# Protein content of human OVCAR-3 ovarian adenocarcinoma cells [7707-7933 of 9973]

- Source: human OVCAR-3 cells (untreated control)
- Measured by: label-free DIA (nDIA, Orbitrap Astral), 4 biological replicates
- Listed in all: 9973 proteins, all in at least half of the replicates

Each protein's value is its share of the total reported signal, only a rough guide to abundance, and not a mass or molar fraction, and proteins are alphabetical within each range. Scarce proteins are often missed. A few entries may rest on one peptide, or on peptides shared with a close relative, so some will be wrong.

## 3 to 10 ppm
gene,protein_id,protein_name
ABHD13,Q7L211,Protein ABHD13
ABHD17B,Q5VST6,Alpha/beta hydrolase domain-containing protein 17B
ABRAXAS1,Q6UWZ7,BRCA1-A complex subunit Abraxas 1
ACKR2,O00590,Atypical chemokine receptor 2
AKAP11,Q9UKA4,A-kinase anchor protein 11
AKIRIN2,Q53H80,Akirin-2
ALAS1,P13196,"5-aminolevulinate synthase, non-specific, mitochondrial"
ALKBH1,Q13686,Nucleic acid dioxygenase ALKBH1
ALKBH7,Q9BT30,"Alpha-ketoglutarate-dependent dioxygenase alkB homolog 7, mitochondrial"
ALKBH8,Q96BT7,tRNA (carboxymethyluridine(34)-5-O)-methyltransferase ALKBH8
ANAPC15,P60006,Anaphase-promoting complex subunit 15
ANGEL2,Q5VTE6,Protein angel homolog 2
APLP1,P51693,Amyloid beta precursor like protein 1
APOBEC3C,Q9NRW3,DNA dC->dU-editing enzyme APOBEC-3C
ARHGEF19,Q8IW93,Rho guanine nucleotide exchange factor 19
ARID4A,P29374,AT-rich interactive domain-containing protein 4A
ARMC7,Q9H6L4,Armadillo repeat-containing protein 7
BARD1,Q99728,BRCA1-associated RING domain protein 1
BRMS1,Q9HCU9,Breast cancer metastasis-suppressor 1
BRWD3,Q6RI45,Bromodomain and WD repeat-containing protein 3
BSCL2,Q96G97,Seipin
C3orf33,Q6P1S2,Protein C3orf33
C6orf120,Q7Z4R8,UPF0669 protein C6orf120
CAMKK1,Q8N5S9,Calcium/calmodulin-dependent protein kinase kinase 1
CAMKMT,Q7Z624,Calmodulin-lysine N-methyltransferase
CAV2,P51636,Caveolin-2
CBX6,O95503,Chromobox protein homolog 6
CCDC14,Q49A88,Coiled-coil domain-containing protein 14
CDKN1B,P46527,Cyclin-dependent kinase inhibitor 1B
CENPK,Q9BS16,Centromere protein K
CENPT,Q96BT3,Centromere protein T
CEP152,O94986,Centrosomal protein of 152 kDa
CERCAM,Q5T4B2,Inactive glycosyltransferase 25 family member 3
CHRM3,P20309,Muscarinic acetylcholine receptor M3
CHST4,Q8NCG5,Carbohydrate sulfotransferase 4
CKS1B,P61024,Cyclin-dependent kinases regulatory subunit 1
CLASRP,Q8N2M8,CLK4-associating serine/arginine rich protein
CLDN12,P56749,Claudin-12
CLOCK,O15516,Circadian locomoter output cycles protein kaput
CNST,Q6PJW8,Consortin
COL2A1,P02458,Collagen alpha-1(II) chain
COL4A1,P02462,Collagen alpha-1(IV) chain
CRELD1,Q96HD1,Protein disulfide isomerase CRELD1
CRISPLD1,Q9H336,Cysteine-rich secretory protein LCCL domain-containing 1
CSGALNACT2,Q8N6G5,Chondroitin sulfate N-acetylgalactosaminyltransferase 2
CSPG5,O95196,Chondroitin sulfate proteoglycan 5
CUL9,Q8IWT3,Cullin-9
CYGB,Q8WWM9,Cytoglobin
CYP2U1,Q7Z449,Cytochrome P450 2U1
CYP4B1,P13584,Cytochrome P450 4B1
DCAF4,Q8WV16,DDB1- and CUL4-associated factor 4
DDI1,Q8WTU0,Protein DDI1 homolog 1
DGKH,Q86XP1,Diacylglycerol kinase eta
DTX2,Q86UW9,Probable E3 ubiquitin-protein ligase DTX2
DUSP22,Q9NRW4,Dual specificity protein phosphatase 22
E2F6,O75461,Transcription factor E2F6
EDEM2,Q9BV94,ER degradation-enhancing alpha-mannosidase-like protein 2
EHF,Q9NZC4,ETS homologous factor
EPB41L4B,Q9H329,Band 4.1-like protein 4B
F13A1,P00488,Coagulation factor XIII A chain
FAAH2,Q6GMR7,Fatty-acid amide hydrolase 2
FAAP100,Q0VG06,Fanconi anemia core complex-associated protein 100
FAM117A,Q9C073,Protein FAM117A
FAM133A,Q8N9E0,Protein FAM133A
FAM13A,O94988,Protein FAM13A
FAM219B,Q5XKK7,Protein FAM219B
FBXW2,Q9UKT8,F-box/WD repeat-containing protein 2
FGF2,P09038,Fibroblast growth factor 2
FXYD6,Q9H0Q3,FXYD domain-containing ion transport regulator 6
GAB2,Q9UQC2,GRB2-associated-binding protein 2
GALNT12,Q8IXK2,Polypeptide N-acetylgalactosaminyltransferase 12
GALNT4,Q8N4A0,Polypeptide N-acetylgalactosaminyltransferase 4
GNA12,Q03113,Guanine nucleotide-binding protein subunit alpha-12
GPATCH3,Q96I76,G patch domain-containing protein 3
GPBP1,Q86WP2,Vasculin
GPN2,Q9H9Y4,GPN-loop GTPase 2
GPR39,O43194,G-protein coupled receptor 39
GPRC5C,Q9NQ84,G-protein coupled receptor family C group 5 member C
GTF2IRD1,Q9UHL9,General transcription factor II-I repeat domain-containing protein 1
HACE1,Q8IYU2,E3 ubiquitin-protein ligase HACE1
HDAC4,P56524,Histone deacetylase 4
HERC5,Q9UII4,E3 ISG15--protein ligase HERC5
HERPUD2,Q9BSE4,Homocysteine-responsive endoplasmic reticulum-resident ubiquitin-like domain member 2 protein
HMGCR,P04035,3-hydroxy-3-methylglutaryl-coenzyme A reductase
HMGN4,O00479,High mobility group nucleosome-binding domain-containing protein 4
HOXB4,P17483,Homeobox protein Hox-B4
HPDL,Q96IR7,4-hydroxyphenylpyruvate dioxygenase-like protein
IFT140,Q96RY7,Intraflagellar transport protein 140 homolog
IGFBP7,Q16270,Insulin-like growth factor-binding protein 7
IKZF2,Q9UKS7,Zinc finger protein Helios
IKZF3,Q9UKT9,Zinc finger protein Aiolos
IL18R1,Q13478,Interleukin-18 receptor 1
IRF2,P14316,Interferon regulatory factor 2
ITPKB,P27987,Inositol-trisphosphate 3-kinase B
KAZN,Q674X7,Kazrin
KCTD5,Q9NXV2,BTB/POZ domain-containing protein KCTD5
KIAA0930,Q6ICG6,Uncharacterized protein KIAA0930
KLF16,Q9BXK1,Krueppel-like factor 16
KLHL13,Q9P2N7,Kelch-like protein 13
KLHL7,Q8IXQ5,Kelch-like protein 7
KLK5,Q9Y337,Kallikrein-5
L3MBTL2,Q969R5,Lethal(3)malignant brain tumor-like protein 2
LRRC14,Q15048,Leucine-rich repeat-containing protein 14
LRRC8B,Q6P9F7,Volume-regulated anion channel subunit LRRC8B
LY75,O60449,Lymphocyte antigen 75
MAD2L2,Q9UI95,Mitotic spindle assembly checkpoint protein MAD2B
MAFF,Q9ULX9,Transcription factor MafF
MAML1,Q92585,Mastermind-like protein 1
MARVELD3,Q96A59,MARVEL domain-containing protein 3
MCM10,Q7L590,Protein MCM10 homolog
MCUB,Q9NWR8,"Calcium uniporter regulatory subunit MCUb, mitochondrial"
MIGA1,Q8NAN2,Mitoguardin 1
MINDY1,Q8N5J2,Ubiquitin carboxyl-terminal hydrolase MINDY-1
MKNK1,Q9BUB5,MAP kinase-interacting serine/threonine-protein kinase 1
MON1A,Q86VX9,Vacuolar fusion protein MON1 homolog A
MORC4,Q8TE76,MORC family CW-type zinc finger protein 4
MROH5,Q6ZUA9,Maestro heat-like repeat family member 5
MTSS2,Q765P7,Protein MTSS 2
MYBL2,P10244,Myb-related protein B
MYSM1,Q5VVJ2,Deubiquitinase MYSM1
NCKAP1L,P55160,Nck-associated protein 1-like
NDFIP1,Q9BT67,NEDD4 family-interacting protein 1
NEK4,P51957,Serine/threonine-protein kinase Nek4
NFYA,P23511,Nuclear transcription factor Y subunit alpha
NIPA1,Q7RTP0,Magnesium transporter NIPA1
NOVA1,P51513,RNA-binding protein Nova-1
NPRL2,Q8WTW4,GATOR1 complex protein NPRL2
NYNRIN,Q9P2P1,Protein NYNRIN
ODF2,Q5BJF6,Outer dense fiber protein 2
OPLAH,O14841,5-oxoprolinase
PARD3B,Q8TEW8,Partitioning defective 3 homolog B
PAX2,Q02962,Paired box protein Pax-2
PDSS2,Q86YH6,All trans-polyprenyl-diphosphate synthase PDSS2
PEX12,O00623,Peroxisome assembly protein 12
PHF12,Q96QT6,PHD finger protein 12
PIGA,P37287,Phosphatidylinositol N-acetylglucosaminyltransferase subunit A
PIGB,Q92521,"GPI alpha-1,2-mannosyltransferase 3"
PIGM,Q9H3S5,"GPI alpha-1,4-mannosyltransferase I, catalytic subunit"
PIK3CD,O00329,"Phosphatidylinositol 4,5-bisphosphate 3-kinase catalytic subunit delta isoform"
PIMREG,Q9BSJ6,Protein PIMREG
PITPNC1,Q9UKF7,Cytoplasmic phosphatidylinositol transfer protein 1
PKNOX1,P55347,Homeobox protein PKNOX1
PLA2G4A,P47712,Cytosolic phospholipase A2
PLK4,O00444,Serine/threonine-protein kinase PLK4
POC5,Q8NA72,Centrosomal protein POC5
POLR2J,P52435,DNA-directed RNA polymerase II subunit RPB11-a
PPFIA4,O75335,Liprin-alpha-4
PRADC1,Q9BSG0,Protease-associated domain-containing protein 1
PRKRIP1,Q9H875,PRKR-interacting protein 1
PRRT3,Q5FWE3,Proline-rich transmembrane protein 3
PWWP2B,Q6NUJ5,PWWP domain-containing protein 2B
PYURF,Q96I23,"Protein preY, mitochondrial"
RAB31,Q13636,Ras-related protein Rab-31
RARG,P13631,Retinoic acid receptor gamma
RBL1,P28749,Retinoblastoma-like protein 1
RBM20,Q5T481,RNA-binding protein 20
RBMS3,Q6XE24,"RNA-binding motif, single-stranded-interacting protein 3"
REPS2,Q8NFH8,RalBP1-associated Eps domain-containing protein 2
RGS12,O14924,Regulator of G-protein signaling 12
RINL,Q6ZS11,Ras and Rab interactor-like protein
RND3,P61587,Rho-related GTP-binding protein RhoE
RNF113B,Q8IZP6,RING finger protein 113B
RPP21,Q9H633,Ribonuclease P protein subunit p21
RPS6KA6,Q9UK32,Ribosomal protein S6 kinase alpha-6
SALL2,Q9Y467,Sal-like protein 2
SAP30L,Q9HAJ7,Histone deacetylase complex subunit SAP30L
SDHAF1,A6NFY7,"Succinate dehydrogenase assembly factor 1, mitochondrial"
SDK1,Q7Z5N4,Protein sidekick-1
SERPINB9,P50453,Serpin B9
SESTD1,Q86VW0,SEC14 domain and spectrin repeat-containing protein 1
SETD1B,Q9UPS6,Histone-lysine N-methyltransferase SETD1B
SFMBT1,Q9UHJ3,Scm-like with four MBT domains protein 1
SFR1,Q86XK3,Swi5-dependent recombination DNA repair protein 1 homolog
SIK2,Q9H0K1,Serine/threonine-protein kinase SIK2
SIRPB1,O00241,Signal-regulatory protein beta-1
SLC25A30,Q5SVS4,Kidney mitochondrial carrier protein 1
SLC25A33,Q9BSK2,Solute carrier family 25 member 33
SLC35A3,Q9Y2D2,UDP-N-acetylglucosamine transporter
SLC35B3,Q9H1N7,Adenosine 3'-phospho 5'-phosphosulfate transporter 2
SLC35B4,Q969S0,Nucleotide sugar transporter SLC35B4
SLC35D1,Q9NTN3,Nucleotide sugar transporter SLC35D1
SLC9A8,Q9Y2E8,Sodium/hydrogen exchanger 8
SLFN12,Q8IYM2,Ribonuclease SLFN12
SMIM19,Q96E16,Small integral membrane protein 19
SMIM8,Q96KF7,Small integral membrane protein 8
SNX25,Q9H3E2,Sorting nexin-25
SOX5,P35711,Transcription factor SOX-5
SP110,Q9HB58,Sp110 nuclear body protein
SPOP,O43791,Speckle-type POZ protein
STRADA,Q7RTN6,STE20-related kinase adapter protein alpha
SYTL4,Q96C24,Synaptotagmin-like protein 4
TADA2B,Q86TJ2,Transcriptional adapter 2-beta
TBC1D8,O95759,TBC1 domain family member 8
TCF3,P15923,Transcription factor E2-alpha
TET2,Q6N021,Methylcytosine dioxygenase TET2
TIAM1,Q13009,Rho guanine nucleotide exchange factor TIAM1
TMEM100,Q9NV29,Transmembrane protein 100
TMEM179B,Q7Z7N9,Transmembrane protein 179B
TNFRSF10A,O00220,Tumor necrosis factor receptor superfamily member 10A
TOR2A,Q5JU69,Torsin-2A
TRAF4,Q9BUZ4,TNF receptor-associated factor 4
TRAM2,Q15035,Translocating chain-associated membrane protein 2
TRIM13,O60858,E3 ubiquitin-protein ligase TRIM13
TRIM41,Q8WV44,E3 ubiquitin-protein ligase TRIM41
TROAP,Q12815,Tastin
TSC22D2,O75157,TSC22 domain family protein 2
TTC9,Q92623,Tetratricopeptide repeat protein 9A
TUBE1,Q9UJT0,Tubulin epsilon chain
TXNDC16,Q9P2K2,Thioredoxin domain-containing protein 16
VAMP2,P63027,Vesicle-associated membrane protein 2
VHL,P40337,von Hippel-Lindau disease tumor suppressor
WDR83OS,Q9Y284,PAT complex subunit Asterix
WDSUB1,Q8N9V3,"WD repeat, SAM and U-box domain-containing protein 1"
WWC1,Q8IX03,Protein KIBRA
ZBTB21,Q9ULJ3,Zinc finger and BTB domain-containing protein 21
ZBTB9,Q96C00,Zinc finger and BTB domain-containing protein 9
ZC3H10,Q96K80,Zinc finger CCCH domain-containing protein 10
ZCCHC17,Q9NP64,Zinc finger CCHC domain-containing protein 17
ZDHHC14,Q8IZN3,Palmitoyltransferase ZDHHC14
ZKSCAN3,Q9BRR0,Zinc finger protein with KRAB and SCAN domains 3
ZMYND11,Q15326,Zinc finger MYND domain-containing protein 11
ZNF146,Q15072,Zinc finger protein OZF
ZNF444,Q8N0Y2,Zinc finger protein 444
ZNF608,Q9ULD9,Zinc finger protein 608
ZNF618,Q5T7W0,Zinc finger protein 618
ZNF732,B4DXR9,Zinc finger protein 732
ZNF827,Q17R98,Zinc finger protein 827